## Os12g0568800 (Os12g0568800 protein) in Oryza sativa

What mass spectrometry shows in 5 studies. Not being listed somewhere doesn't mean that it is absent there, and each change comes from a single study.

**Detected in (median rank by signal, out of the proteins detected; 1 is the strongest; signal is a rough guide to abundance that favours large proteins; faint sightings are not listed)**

• seed [#710 of 6000 (1 study)]
• shoot (Oryza sativa with Rhizoctonia solani) [#1000 of 4300 (1 study)]
• leaf [#1400 of 7500 (3 studies, 710 to 1800)]
• shoot [#1100 of 4300 (1 study)]
• seedling [#1400 of 4200 (1 study)]

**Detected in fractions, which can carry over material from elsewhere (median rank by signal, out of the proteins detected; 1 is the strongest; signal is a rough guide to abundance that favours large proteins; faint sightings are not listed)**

• shoot, extracellular vesicles [#820 of 3900 (1 study)]
• shoot, extracellular vesicles (Oryza sativa with Rhizoctonia solani) [#860 of 3300 (1 study)]